Gly-Thr

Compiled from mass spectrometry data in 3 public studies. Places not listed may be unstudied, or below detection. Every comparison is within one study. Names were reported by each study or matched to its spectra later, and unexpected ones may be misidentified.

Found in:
• jejunum lumen (Homo sapiens); 1 study
• intestinal lumen (Homo sapiens); 1 study
• stool (Homo sapiens); 1 study
• cecal contents (Mus musculus); 1 study
• cecal contents (Mus musculus with Eggerthella lenta); 1 study
• large intestine contents (Mus musculus); 1 study
• large intestine contents (Mus musculus with Eggerthella lenta); 1 study
• small intestine contents (Mus musculus); 1 study
• small intestine contents (Mus musculus with Eggerthella lenta); 1 study